**Trypanosoma cruzi TCDM_03843, Cyclophilin**

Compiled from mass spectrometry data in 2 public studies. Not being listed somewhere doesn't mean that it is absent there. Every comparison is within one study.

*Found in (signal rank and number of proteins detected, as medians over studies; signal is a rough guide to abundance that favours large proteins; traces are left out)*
• cultured cells	#1300 of 3500 (2 studies)

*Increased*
• metacyclic trypomastigotes vs epimastigotes [Trypanosoma cruzi Sylvio X10 metacyclic trypomastigotes purified from culture vs Trypanosoma cruzi Sylvio X10 epimastigotes from axenic culture]: 2.9-fold (n=4)
• cell-derived trypomastigotes vs epimastigotes [Trypanosoma cruzi Sylvio X10 cell culture-derived trypomastigotes from infected H9-C2 cardiomyocyte cultures vs Trypanosoma cruzi Sylvio X10 epimastigotes from axenic culture]: 1.8-fold (n=4)